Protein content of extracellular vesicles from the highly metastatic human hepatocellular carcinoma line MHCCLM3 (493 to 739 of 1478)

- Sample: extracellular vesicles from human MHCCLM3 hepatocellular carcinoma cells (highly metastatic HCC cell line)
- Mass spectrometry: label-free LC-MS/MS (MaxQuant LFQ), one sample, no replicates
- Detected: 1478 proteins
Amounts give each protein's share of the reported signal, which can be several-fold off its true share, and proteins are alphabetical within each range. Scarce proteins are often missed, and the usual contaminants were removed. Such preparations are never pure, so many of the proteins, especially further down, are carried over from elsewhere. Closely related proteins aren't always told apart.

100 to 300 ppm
- ALDH16A1, Aldehyde dehydrogenase family 16 member A1 [Q8IZ83]
- ALDH7A1, Alpha-aminoadipic semialdehyde dehydrogenase [P49419]
- APP, Amyloid-beta precursor protein [P05067]
- ATP6V1B2, V-type proton ATPase subunit B, brain isoform [P21281]
- BCCIP, BRCA2 and CDKN1A-interacting protein [Q9P287]
- BLVRB, Flavin reductase (NADPH) [P30043]
- BRCC3, Lys-63-specific deubiquitinase BRCC36 [P46736]
- BSG, Basigin [P35613]
- CAD, Multifunctional protein CAD [P27708]
- CBR3, Carbonyl reductase [NADPH] 3 [O75828]
- CLEC11A, C-type lectin domain family 11 member A [Q9Y240]
- CMAS, N-acylneuraminate cytidylyltransferase [Q8NFW8]
- COPE, Coatomer subunit epsilon [O14579]
- CORO1B, Coronin-1B [Q9BR76]
- CPNE8, Copine-8 [Q86YQ8]
- CSTF1, Cleavage stimulation factor subunit 1 [Q05048]
- CTPS1, CTP synthase 1 [P17812]
- CUL2, Cullin-2 [Q13617]
- CUL3, Cullin-3 [Q13618]
- DDAH2, Putative hydrolase DDAH2 [O95865]
- DKK3, Dickkopf-related protein 3 [Q9UBP4]
- DYNC1I2, Cytoplasmic dynein 1 intermediate chain 2 [Q13409]
- EHD1, EH domain-containing protein 1 [Q9H4M9]
- ELAC2, Zinc phosphodiesterase ELAC protein 2 [Q9BQ52]
- EPB41, Protein 4.1 [P11171]
- ERH, Enhancer of rudimentary homolog [P84090]
- ERO1A, ERO1-like protein alpha [Q96HE7]
- FMOD, Fibromodulin [Q06828]
- FN3KRP, Ketosamine-3-kinase [Q9HA64]
- FTO, Alpha-ketoglutarate-dependent dioxygenase FTO [Q9C0B1]
- GCNT3, Beta-1,3-galactosyl-O-glycosyl-glycoprotein beta-1,6-N-acetylglucosaminyltransferase 3 [O95395]
- GLRX3, Glutaredoxin-3 [O76003]
- GNAI2, Guanine nucleotide-binding protein G(i) subunit alpha-2 [P04899]
- HNRNPD, Heterogeneous nuclear ribonucleoprotein D0 [Q14103]
- HSP90AB4P, Putative heat shock protein HSP 90-beta 4 [Q58FF6]
- HSPA9, Stress-70 protein, mitochondrial [P38646]
- ITGB3, Integrin beta-3 [P05106]
- JUP, Junction plakoglobin [P14923]
- LAP3, Cytosol aminopeptidase [P28838]
- LCAT, Phosphatidylcholine-sterol acyltransferase [P04180]
- LRRC47, Leucine-rich repeat-containing protein 47 [Q8N1G4]
- LYPLA1, Acyl-protein thioesterase 1 [O75608]
- MAGOHB/MAGOH, Protein mago nashi homolog 2 [Q96A72]
- MAPRE1, Microtubule-associated protein RP/EB family member 1 [Q15691]
- MARS1, Methionine--tRNA ligase, cytoplasmic [P56192]
- MASP1, Mannan-binding lectin serine protease 1 [P48740]
- MCM2, DNA replication licensing factor MCM2 [P49736]
- MDH1, Malate dehydrogenase, cytoplasmic [P40925]
- MPST, 3-mercaptopyruvate sulfurtransferase [P25325]
- MRC2, C-type mannose receptor 2 [Q9UBG0]
- MTPN, Myotrophin [P58546]
- MTREX, Exosome RNA helicase MTR4 [P42285]
- NAP1L4, Nucleosome assembly protein 1-like 4 [Q99733]
- NCBP1, Nuclear cap-binding protein subunit 1 [Q09161]
- NCL, Nucleolin [P19338]
- NOP2, 28S rRNA (cytosine(4447)-C(5))-methyltransferase [P46087]
- NPLOC4, Nuclear protein localization protein 4 homolog [Q8TAT6]
- P4HA1, Prolyl 4-hydroxylase subunit alpha-1 [P13674]
- PARVB, Beta-parvin [Q9HBI1]
- PBDC1, Protein PBDC1 [Q9BVG4]
- PCBP2, Poly(rC)-binding protein 2 [Q15366]
- PCDH12, Protocadherin-12 [Q9NPG4]
- PCMT1, Protein-L-isoaspartate(D-aspartate) O-methyltransferase [P22061]
- PDCD6, Programmed cell death protein 6 [O75340]
- PDXK, Pyridoxal kinase [O00764]
- PFKP, ATP-dependent 6-phosphofructokinase, platelet type [Q01813]
- PLEK, Pleckstrin [P08567]
- PPA2, Inorganic pyrophosphatase 2, mitochondrial [Q9H2U2]
- PPP1R7, Protein phosphatase 1 regulatory subunit 7 [Q15435]
- PPP4C, Serine/threonine-protein phosphatase 4 catalytic subunit [P60510]
- PRPSAP2, Phosphoribosyl pyrophosphate synthase-associated protein 2 [O60256]
- PSMD10, 26S proteasome non-ATPase regulatory subunit 10 [O75832]
- PSMD14, 26S proteasome non-ATPase regulatory subunit 14 [O00487]
- QDPR, Dihydropteridine reductase [P09417]
- RECQL, ATP-dependent DNA helicase Q1 [P46063]
- RGPD4/RGPD3, RanBP2-like and GRIP domain-containing protein 4 [Q7Z3J3]
- RPA1, Replication protein A 70 kDa DNA-binding subunit [P27694]
- RPL22, Large ribosomal subunit protein eL22 [P35268]
- RPL30, Large ribosomal subunit protein eL30 [P62888]
- RPL7A, Large ribosomal subunit protein eL8 [P62424]
- RPL9, Large ribosomal subunit protein uL6 [P32969]
- RPS18, Small ribosomal subunit protein uS13 [P62269]
- S100A10, Protein S100-A10 [P60903]
- SCAMP3, Secretory carrier-associated membrane protein 3 [O14828]
- SDHA, Succinate dehydrogenase [ubiquinone] flavoprotein subunit, mitochondrial [P31040]
- SERPINH1, Serpin H1 [P50454]
- SF3A3, Splicing factor 3A subunit 3 [Q12874]
- SGTA, Small glutamine-rich tetratricopeptide repeat-containing protein alpha [O43765]
- SLC1A5, Neutral amino acid transporter B(0) [Q15758]
- SNRPA1, U2 small nuclear ribonucleoprotein A' [P09661]
- SNRPF, Small nuclear ribonucleoprotein F [P62306]
- SNRPN/SNRPB, Small nuclear ribonucleoprotein-associated protein N [P63162]
- SPTAN1, Spectrin alpha chain, non-erythrocytic 1 [Q13813]
- SSRP1, FACT complex subunit SSRP1 [Q08945]
- STAM, Signal transducing adapter molecule 1 [Q92783]
- SUCLG2, Succinate--CoA ligase [GDP-forming] subunit beta, mitochondrial [Q96I99]
- SUPT16H, FACT complex subunit SPT16 [Q9Y5B9]
- SWAP70, Switch-associated protein 70 [Q9UH65]
- TBL1XR1, F-box-like/WD repeat-containing protein TBL1XR1 [Q9BZK7]
- TPP1, Tripeptidyl-peptidase 1 [O14773]
- TSN, Translin [Q15631]
- TUBB6, Tubulin beta chain [Q2NKY5]
- UBE2O, (E3-independent) E2 ubiquitin-conjugating enzyme [Q9C0C9]
- USP5, Ubiquitin carboxyl-terminal hydrolase 5 [P45974]
- VASP, Vasodilator-stimulated phosphoprotein [P50552]
- VIL1, Villin-1 [P09327]
- WDR5, WD repeat-containing protein 5 [P61964]
- WDR77, Methylosome protein WDR77 [Q9BQA1]

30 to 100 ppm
- ACACA, Acetyl-CoA carboxylase 1 [Q13085]
- ACADVL, Very long-chain specific acyl-CoA dehydrogenase, mitochondrial [P49748]
- ADK, Adenosine kinase [P55263]
- AIMP2, Aminoacyl tRNA synthase complex-interacting multifunctional protein 2 [Q13155]
- ANXA10, Annexin A10 [Q9UJ72]
- AP1B1, AP-1 complex subunit beta-1 [Q10567]
- AP1M1, AP-1 complex subunit mu-1 [Q9BXS5]
- AP2A2, AP-2 complex subunit alpha-2 [O94973]
- AP2M1, AP-2 complex subunit mu [Q96CW1]
- ARCN1, Coatomer subunit delta [P48444]
- ARL8B, ADP-ribosylation factor-like protein 8B [Q9NVJ2]
- ARPC5, Actin-related protein 2/3 complex subunit 5 [O15511]
- ARRB1, Beta-arrestin-1 [P49407]
- ASNS, Asparagine synthetase [glutamine-hydrolyzing] [P08243]
- B4E245, Switch-associated protein 70
- B4GAT1, Beta-1,4-glucuronyltransferase 1 [O43505]
- BCAT1, Branched-chain-amino-acid aminotransferase, cytosolic [P54687]
- CAPNS1, Calpain small subunit 1 [P04632]
- CAPZA1, F-actin-capping protein subunit alpha-1 [P52907]
- CBX3, Chromobox protein homolog 3 [Q13185]
- CD109, CD109 antigen [Q6YHK3]
- CD44, CD44 antigen [P16070]
- CHM, Rab proteins geranylgeranyltransferase component A 1 [P24386]
- CHMP4B, Charged multivesicular body protein 4b [Q9H444]
- CLUH, Clustered mitochondria protein homolog [A0A494C0R8]
- COPS2, COP9 signalosome complex subunit 2 [P61201]
- COPS3, COP9 signalosome complex subunit 3 [Q9UNS2]
- COPS5, COP9 signalosome complex subunit 5 [Q92905]
- COPS6, COP9 signalosome complex subunit 6 [Q7L5N1]
- CP, Ceruloplasmin [P00450]
- CPNE3, Copine-3 [O75131]
- CTBP1, C-terminal-binding protein 1 [Q13363]
- CTSC, Dipeptidyl peptidase 1 [P53634]
- DDX1, ATP-dependent RNA helicase DDX1 [Q92499]
- DDX21, Nucleolar RNA helicase 2 [Q9NR30]
- DDX6, Probable ATP-dependent RNA helicase DDX6 [P26196]
- DERA, Deoxyribose-phosphate aldolase [Q9Y315]
- DIP2B, Disco-interacting protein 2 homolog B [Q9P265]
- DNAJB11, DnaJ homolog subfamily B member 11 [Q9UBS4]
- DRG1, Developmentally-regulated GTP-binding protein 1 [Q9Y295]
- DYNLT3, Dynein light chain Tctex-type 3 [P51808]
- EIF2A, Eukaryotic translation initiation factor 2A [Q9BY44]
- EIF2S2, Eukaryotic translation initiation factor 2 subunit 2 [P20042]
- EIF4G1, Eukaryotic translation initiation factor 4 gamma 1 [Q04637]
- ELOB, Elongin-B [Q15370]
- EMG1, Ribosomal RNA small subunit methyltransferase NEP1 [Q92979]
- ETF1, Eukaryotic peptide chain release factor subunit 1 [P62495]
- F13A1, Coagulation factor XIII A chain [P00488]
- FLOT1, Flotillin-1 [O75955]
- GGH, Gamma-glutamyl hydrolase [Q92820]
- GLO1, Lactoylglutathione lyase [Q04760]
- GNE, Bifunctional UDP-N-acetylglucosamine 2-epimerase/N-acetylmannosamine kinase [Q9Y223]
- GPS1, COP9 signalosome complex subunit 1 [Q13098]
- GYS1, Glycogen [starch] synthase, muscle [P13807]
- HINT1, Adenosine 5'-monophosphoramidase HINT1 [P49773]
- HLA-A, HLA class I histocompatibility antigen, A alpha chain [P04439]
- HNRNPA2B1, Heterogeneous nuclear ribonucleoproteins A2/B1 [P22626]
- HNRNPA3, Heterogeneous nuclear ribonucleoprotein A3 [P51991]
- HNRNPF, Heterogeneous nuclear ribonucleoprotein F [P52597]
- HNRNPH1, Heterogeneous nuclear ribonucleoprotein H [P31943]
- IGF2R, Cation-independent mannose-6-phosphate receptor [P11717]
- IMPA2, Inositol monophosphatase 2 [O14732]
- ITGA6, Integrin alpha-6 [P23229]
- KPNA2, Importin subunit alpha-1 [P52292]
- KPNA4, Importin subunit alpha-3 [O00629]
- LANCL1, Glutathione S-transferase LANCL1 [O43813]
- LDLR, Low-density lipoprotein receptor [P01130]
- LRBA, Lipopolysaccharide-responsive and beige-like anchor protein [P50851]
- LSM8, U6 snRNA-associated Sm-like protein LSm8 [O95777]
- LYPLA2, Acyl-protein thioesterase 2 [O95372]
- LYPLAL1, Lysophospholipase-like protein 1 [Q5VWZ2]
- M6PR, Cation-dependent mannose-6-phosphate receptor [P20645]
- MAP2K1, Dual specificity mitogen-activated protein kinase kinase 1 [Q02750]
- MAPRE2, Microtubule-associated protein RP/EB family member 2 [Q15555]
- MCM5, DNA replication licensing factor MCM5 [P33992]
- MCTS1/MCTS2, Malignant T-cell-amplified sequence 1 [Q9ULC4]
- MTTP, Microsomal triglyceride transfer protein large subunit [P55157]
- MYH10, Myosin-10 [P35580]
- MYOF, Myoferlin [Q9NZM1]
- NAA10, N-alpha-acetyltransferase 10 [P41227]
- NAGK, N-acetyl-D-glucosamine kinase [Q9UJ70]
- NIT1, Deaminated glutathione amidase [Q86X76]
- NONO, Non-POU domain-containing octamer-binding protein [Q15233]
- NUP43, Nucleoporin Nup43 [Q8NFH3]
- PAFAH1B2, Platelet-activating factor acetylhydrolase IB subunit alpha2 [P68402]
- PAICS, Bifunctional phosphoribosylaminoimidazole carboxylase/phosphoribosylaminoimidazole succinocarboxamide synthetase [P22234]
- PAK2, Serine/threonine-protein kinase PAK 2 [Q13177]
- PFKM, ATP-dependent 6-phosphofructokinase, muscle type [P08237]
- PFN2, Profilin [C9J0J7]
- PGM3, Phosphoacetylglucosamine mutase [O95394]
- PPM1G, Protein phosphatase 1G [O15355]
- PPME1, Protein phosphatase methylesterase 1 [Q9Y570]
- PREP, Prolyl endopeptidase [P48147]
- PRKAR2A, cAMP-dependent protein kinase type II-alpha regulatory subunit [P13861]
- PRRC1, Protein PRRC1 [Q96M27]
- PSMA6, Proteasome subunit alpha type-6 [P60900]
- PSMD5, 26S proteasome non-ATPase regulatory subunit 5 [Q16401]
- PSMD8, 26S proteasome non-ATPase regulatory subunit 8 [P48556]
- PSME4, Proteasome activator complex subunit 4 [Q14997]
- PSMG1, Proteasome assembly chaperone 1 [O95456]
- PTGR2, Prostaglandin reductase 2 [Q8N8N7]
- PTPA, Serine/threonine-protein phosphatase 2A activator [Q15257]
- PTPN11, Tyrosine-protein phosphatase non-receptor type 11 [Q06124]
- PUS7, Pseudouridylate synthase 7 homolog [Q96PZ0]
- QTRT2, Queuine tRNA-ribosyltransferase accessory subunit 2 [Q9H974]
- RAB10, Ras-related protein Rab-10 [P61026]
- RANGAP1, Ran GTPase-activating protein 1 [P46060]
- RBM8A, RNA-binding protein 8A [Q9Y5S9]
- RNMT, mRNA cap guanine-N(7) methyltransferase [O43148]
- RNPEP, Aminopeptidase B [Q9H4A4]
- ROCK2, Rho-associated protein kinase 2 [O75116]
- RPL23, Large ribosomal subunit protein uL14 [P62829]
- RPP30, Ribonuclease P protein subunit p30 [P78346]
- RPS14, Small ribosomal subunit protein uS11 [P62263]
- RPS25, Small ribosomal subunit protein eS25 [P62851]
- RPS8, Small ribosomal subunit protein eS8 [P62241]
- SAE1, SUMO-activating enzyme subunit 1 [Q9UBE0]
- SCLY, Selenocysteine lyase [Q96I15]
- SDF4, 45 kDa calcium-binding protein [Q9BRK5]
- SEC23B, Protein transport protein Sec23B [Q15437]
- SKIC8, Superkiller complex protein 8 [Q9GZS3]
- SMS, Spermine synthase [P52788]
- SMU1, WD40 repeat-containing protein SMU1 [Q2TAY7]
- SRRT, Serrate RNA effector molecule homolog [Q9BXP5]
- TBCB, Tubulin-folding cofactor B [Q99426]
- TGFBR3, Transforming growth factor beta receptor type 3 [Q03167]
- TIMP1, Metalloproteinase inhibitor 1 [P01033]
- TOMM70, Mitochondrial import receptor subunit TOM70 [O94826]
- TOP1, DNA topoisomerase 1 [P11387]
- TRMT1, tRNA (guanine(26)-N(2))-dimethyltransferase [Q9NXH9]
- TSNAX, Translin-associated protein X [Q99598]
- TTYH3, Protein tweety homolog 3 [Q9C0H2]
- UAP1, UDP-N-acetylhexosamine pyrophosphorylase [Q16222]
- UBE2M, NEDD8-conjugating enzyme Ubc12 [P61081]
- UBE3A, Ubiquitin-protein ligase E3A [Q05086]
- UROD, Uroporphyrinogen decarboxylase [P06132]
- USP39, Ubiquitin carboxyl-terminal hydrolase 39 [Q53GS9]
- XPO7, Exportin-7 [Q9UIA9]
- YWHAH, 14-3-3 protein eta [Q04917]